# Gucy2e Retinal guanylyl cyclase 1, Mus musculus

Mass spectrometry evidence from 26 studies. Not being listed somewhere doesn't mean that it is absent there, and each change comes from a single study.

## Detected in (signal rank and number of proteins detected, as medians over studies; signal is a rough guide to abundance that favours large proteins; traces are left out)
• neural retina	#460 of 6200 (2 studies, 270 to 650)
• retina	#410 of 3000 (16 studies, middle half 130 to 640)
• oocytes	#3200 of 4800 (2 studies, 2500 to 3900)

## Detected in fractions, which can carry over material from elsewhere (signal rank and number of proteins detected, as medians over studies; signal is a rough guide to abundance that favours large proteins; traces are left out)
• retina photoreceptor segments, photoreceptor segments	#61 of 3000 (1 study)
• retina, membranes	#100 of 2600 (2 studies, 68 to 140)
• retina outer nuclear layer, outer nuclear layer	#810 of 3200 (1 study)

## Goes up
• bleomycin (21 days) vs PBS, in wild type — lung of adult C57BL/6J mice — 1.4× (n=3)
• postnatal day 10 vs day 5 — oocytes isolated from mouse ovaries — 1.9× (n=6)
• postnatal day 15 vs day 10 — oocytes isolated from mouse ovaries — 1.9× (n=6)

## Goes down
• postnatal day 5 vs day 2 — oocytes isolated from mouse ovaries — 2.3× (n=6)
• AdipoR1 knockout vs wild type — neural retina of mice — 3.3× (n=6)
• Rho P23H/WT retinitis pigmentosa model vs wild type — retinas of adult C57BL/6J mice — 1.7× (n=8)
• rd10 retinal degeneration vs wild type, both dark-reared — retina of dark-reared C57BL/6J mice at about postnatal day 37 — 2.6× (n=4)
• rd10 retinal degeneration vs wild type — retinas of young adult C57BL/6J mice raised in the dark until P28 then in cyclic light — quantified only in wild-type (n=6)
• Oat knockout vs heterozygous — retina of Oat mutant mouse line — 1.5× (n=4)

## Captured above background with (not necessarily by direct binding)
• wild-type Cplx4 peptide pull-down vs SNARE-binding-deficient mutant Cplx4 peptide pull-down — Cplx4 peptide affinity purifications from detergent extracts of adult mouse retina — 3.3× (n=6, technical repeats)
• anti-DDX41 pull-down from wild-type vs IgG control pull-down — anti-DDX41 or IgG immunoprecipitates from mouse retina — 20× (n=4)

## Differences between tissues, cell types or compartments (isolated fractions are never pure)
• outer nuclear layer vs photoreceptor segments, in control mice — Mus musculus — 26× lower (n=6)